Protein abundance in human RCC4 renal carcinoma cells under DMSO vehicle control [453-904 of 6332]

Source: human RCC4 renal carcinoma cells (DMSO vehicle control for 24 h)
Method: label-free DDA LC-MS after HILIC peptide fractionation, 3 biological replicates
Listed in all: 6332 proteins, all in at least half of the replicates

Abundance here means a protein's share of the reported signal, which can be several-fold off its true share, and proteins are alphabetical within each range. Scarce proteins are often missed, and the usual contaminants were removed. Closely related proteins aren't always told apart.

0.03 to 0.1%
gene,accession
AARS1,P49588
ABCB6,Q9NP58
ABCC1,P33527
ACAP1,Q15027
ACTR1A,P61163
ACTR2,P61160
AHSA1,O95433
ANP32A,P39687
ANP32B,Q92688
ARF1,P84077
ARF4,P18085
ARPC2,O15144
ARPC3,O15145
ATIC,P31939
ATP5PO,P48047
BLVRB,P30043
BMS1,Q14692
BRIX1,Q8TDN6
BTF3,P20290
CAPNS1,P04632
CAPZB,P47756
CBX3,Q13185
CBX5,P45973
CDC37,Q16543
CNDP2,Q96KP4
COPB2,P35606
COPG1,Q9Y678
CPNE1,Q99829
CSRP1,P21291
CTNNA1,P35221
CTSA,P10619
CTSB,P07858
CTTN,Q14247
CYCS,P99999
DARS1,P14868
DCAF13,Q9NV06
DDX17,Q92841
DDX21,Q9NR30
DHX9,Q08211
DPYSL3,Q14195
DYNC1H1,Q14204
DYNLL1,P63167
ECHS1,P30084
EEF1E1,O43324
EIF1,P41567
EIF3A,Q14152
EIF3B,P55884
EIF4A3,P38919
EIF4G1,Q04637
EIF4H,Q15056
EMD,P50402
EWSR1,Q01844
EXOSC3,Q9NQT5
FABP5,Q01469
FBLL1,A6NHQ2
FHL2,Q14192
FKBP4,Q02790
G3BP1,Q13283
G6PD,P11413
GARS1,P41250
GLB1,P16278
GNB1,P62873
GNL3,Q9BVP2
GTF3C1,Q12789
HADHA,P40939
HNRNPAB,Q99729
HSP90AB2P,Q58FF8
HYOU1,Q9Y4L1
IDH1,O75874
IDH2,P48735
IPO7,O95373
ITGA3,P26006
KARS1,Q15046
KIF23,Q02241
LIMA1,Q9UHB6
LMNB1,P20700
LONP1,P36776
LPP,Q93052
LRRC59,Q96AG4
MAGED2,Q9UNF1
MAK16,Q9BXY0
MAP9,Q49MG5
MEX3D,Q86XN8
MGST1,P10620
MTHFD1,P11586
MYL3/MYL1,P08590
MYOF,Q9NZM1
NAMPT,P43490
NHERF1,O14745
NIFK,Q9BYG3
NIT2,Q9NQR4
NOP2,P46087
NPEPPS,P55786
NSFL1C,Q9UNZ2
NUP54,Q7Z3B4
OLA1,Q9NTK5
P4HA2,O15460
PA2G4,Q9UQ80
PAWR,Q96IZ0
PCMT1,P22061
PDLIM1,O00151
PES1,O00541
PFKM,P08237
PGD,P52209
PGRMC1,O00264
PGRMC2,O15173
PLOD2,O00469
PLP2,Q04941
PPA1,Q15181
PPME1,Q9Y570
PPP1CB,P62140
PPP1R14B,Q96C90
PRKDC,P78527
PRPF8,Q6P2Q9
PRR14L,Q5THK1
PWP2,Q15269
PYGL,P06737
RAB10,P61026
RAB32,Q13637
RAB5C,P51148
RAB7A,P51149
RAC1,P63000
RAPGEF2,Q9Y4G8
RARS1,P54136
RBBP4,Q09028
RHOC,P08134
RIOK2,Q9BVS4
RPL36A,P83881
RPL7L1,Q6DKI1
RPL9,P32969
RPS28,P62857
RRS1,Q15050
SAR1A,Q9NR31
SCD5,Q86SK9
SEPTIN11,Q9NVA2
SEPTIN2,Q15019
SET,Q01105
SF3B2,Q13435
SLC16A3,O15427
SMS,P52788
SNRPA,P09012
SNX3,O60493
SPTAN1,Q13813
SRSF2,Q01130
SUB1,P53999
TBCA,O75347
THBS1,P07996
TMSB10,P63313
TMSB4X,P62328
TMX1,Q9H3N1
TPM2,P07951
TRIM28,Q13263
TXNDC12,O95881
TXNDC17,Q9BRA2
UBE2N,P61088
UGDH,O60701
USP34,Q70CQ2
UTP15,Q8TED0
UTP4,Q969X6
UTRN,P46939
VDAC3,Q9Y277
WRN,Q14191
ZC3H18,Q86VM9

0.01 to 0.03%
gene_name,protein_id
AAMDC,Q9H7C9
ACAA2,P42765
ACAT2,Q9BWD1
ACO2,Q99798
ADK,P55263
ADRM1,Q16186
ADSS2,P30520
AHNAK2,Q8IVF2
AK4,P27144
ALCAM,Q13740
ALDH16A1,Q8IZ83
ALDH18A1,P54886
ANXA3,P12429
ANXA6,P08133
AP2B1,P63010
APRT,P07741
ARCN1,P48444
ARF6,P62330
ARFGAP1,Q8N6T3
ARPC5,O15511
ASPH,Q12797
ATL3,Q6DD88
ATP5F1C,P36542
ATP5MG,O75964
ATP5PD,O75947
ATP6V0D1,P61421
B2M,P61769
BOLA2,Q9H3K6
BOP1,Q14137
CAD,P27708
CAND1,Q86VP6
CAPN1,P07384
CAPN2,P17655
CAPZA2,P47755
CAST,P20810
CAVIN2,O95810
CAVIN3,Q969G5
CBR1,P16152
CD2AP,Q9Y5K6
CD59,P13987
CD70,P32970
CEP112,Q8N8E3
CEP192,Q8TEP8
CHMP4B,Q9H444
CLINT1,Q14677
CMPK1,P30085
CNN1,P51911
COLGALT1,Q8NBJ5
COMT,P21964
COPA,P53621
COPB1,P53618
COPG2,Q9UBF2
COPZ1,P61923
COX5A,P20674
COX5B,P10606
CPNE3,O75131
CRYAB,P02511
CSNK2B,P67870
CSRP2,Q16527
CTNNB1,P35222
CTNND1,O60716
CTSZ,Q9UBR2
CUL9,Q8IWT3
CUTA,O60888
CYB5B,O43169
DBI,P07108
DBNL,Q9UJU6
DDB1,Q16531
DDT/DDTL,P30046
DDX1,Q92499
DDX10,Q13206
DDX27,Q96GQ7
DECR1,Q16698
DES,P17661
DHCR24,Q15392
DLD,P09622
DNM1L,O00429
DNM2,P50570
DSP,P15924
DYNC1I2,Q13409
EBNA1BP2,Q99848
EFTUD2,Q15029
EHD2,Q9NZN4
EHD4,Q9H223
EIF2S1,P05198
EIF2S2,P20042
EIF3G,O75821
EIF3I,Q13347
EIF3L,Q9Y262
ELAVL1,Q15717
ELOB,Q15370
ELOC,Q15369
EML2,O95834
EPS8L2,Q9H6S3
ERGIC1,Q969X5
ERLIN2,O94905
ERO1A,Q96HE7
ERP29,P30040
ESD,P10768
ETFA,P13804
FAM162A,Q96A26
FARSA,Q9Y285
FDPS,P14324
FEN1,P39748
FH,P07954
FKBP10,Q96AY3
FKBP9,O95302
FKBPL,Q9UIM3
FN1,P02751
FTH1,P02794
FUBP1,Q96AE4
FUS,P35637
FXR1,P51114
G3BP2,Q9UN86
GART,P22102
GATD3,P0DPI2
GBE1,Q04446
GLRX3,O76003
GNAI2,P04899
GNL3L,Q9NVN8
GNPDA1,P46926
GPC4,O75487
GSPT1,P15170
GSR,P00390
GSTK1,Q9Y2Q3
H1-3,P16402
H2AC21,Q8IUE6
HADHB,P55084
HDGF,P51858
HDGFL2,Q7Z4V5
HDLBP,Q00341
HK1,P19367
HMGA2,P52926
HMGN1,P05114
HMGN4,O00479
HNRNPA0,Q13151
HNRNPDL,O14979
HNRNPR,O43390
HPRT1,P00492
IKBIP,Q70UQ0
IMMT,Q16891
IPO5,O00410
ITGAV,P06756
ITGB3,P05106
ITPA,Q9BY32
JPT1,Q9UK76
JPT2,Q9H910
JUP,P14923
LAMTOR1,Q6IAA8
LMAN1,P49257
LMAN2,Q12907
LRPPRC,P42704
LRRFIP1,Q32MZ4
LSM3,P62310
LUC7L2,Q9Y383
MACF1,Q9UPN3
MAP1B,P46821
MARCKSL1,P49006
MAT2A,P31153
MAVS,Q7Z434
MIPEP,Q99797
MLEC,Q14165
MPHOSPH10,O00566
MT-CO2,P00403
MTPN,P58546
MYDGF,Q969H8
MYO1C,O00159
NAP1L4,Q99733
NARS1,O43776
NPC2,P61916
NQO1,P15559
NSDHL,Q15738
NUCKS1,Q9H1E3
OAT,P04181
OCIAD2,Q56VL3
OTUB1,Q96FW1
PAFAH1B1,P43034
PAK2,Q13177
PARP1,P09874
PBK,Q96KB5
PDCD5,O14737
PDCD6IP,Q8WUM4
PDLIM5,Q96HC4
PDXK,O00764
PEG10,Q86TG7
PFAS,O15067
PFN2,P35080
PGLS,O95336
PGM1,P36871
PGM2,Q96G03
PML,P29590
POLR2A,P24928
PON2,Q15165
PPIF,P30405
PRMT1,Q99873
PRPF19,Q9UMS4
PRPS2,P11908
PRR12,Q9ULL5
PSMA1,P25786
PSMA2,P25787
PSMA3,P25788
PSMA4,P25789
PSMA6,P60900
PSMA7,O14818
PSMC1,P62191
PSMC2,P35998
PSMD12,O00232
PSMD6,Q15008
PSME1,Q06323
PTMS,P20962
PTRH2,Q9Y3E5
RAB2A,P61019
RAB8A,P61006
RAB9A,P51151
RABL6,Q3YEC7
RACGAP1,Q9H0H5
RANGAP1,P46060
RBM8A,Q9Y5S9
RHOG,P84095
ROCK2,O75116
RPA1,P27694
RPL37A,P61513
RPL38,P63173
RPS21,P63220
RRAS2,P62070
RTCB,Q9Y3I0
RUVBL1,Q9Y265
SAFB,Q15424
SEC13,P55735
SEC22B,O75396
SEC61A1,P61619
SEC61B,P60468
SERPINB1,P30740
SETD2,Q9BYW2
SF3A1,Q15459
SH3BGRL,O75368
SIPA1,Q96FS4
SLC16A1,P53985
SNRPD3,P62318
SNRPE,P62304
SON,P18583
SQSTM1,Q13501
SRCAP,Q6ZRS2
SRSF1,Q07955
SRSF10,O75494
ST3GAL2,Q16842
STAT1,P42224
STIP1,P31948
STMN1,P16949
STRAP,Q9Y3F4
STT3A,P46977
SUGT1,Q9Y2Z0
SYNE1,Q8NF91
TARDBP,Q13148
TBL3,Q12788
TJP1,Q07157
TMCO1,Q9UM00
TMED10,P49755
TMEM43,Q9BTV4
TMOD3,Q9NYL9
TMPO,P42166
TNPO1,Q92973
TOR1AIP1,Q5JTV8
TSFM,P43897
TSN,Q15631
TTYH3,Q9C0H2
TUBA1A/TUBA3D/TUBA3C,Q71U36
TUBB4A,P04350
U2AF2,P26368
UBE2L3,P68036
UBE2V1,Q13404
UBQLN1,Q9UMX0
UBXN4,Q92575
UGGT1,Q9NYU2
UGT1A6,P19224
UGT1A9/UGT1A8/UGT1A10,O60656
UQCRC2,P22695
USO1,O60763
USP10,Q14694
USP25,Q9UHP3
UTP6,Q9NYH9
VARS1,P26640
VASP,P50552
WDR12,Q9GZL7
WDR3,Q9UNX4
WDR36,Q8NI36
WDR46,O15213
WDR75,Q8IWA0
YARS1,P54577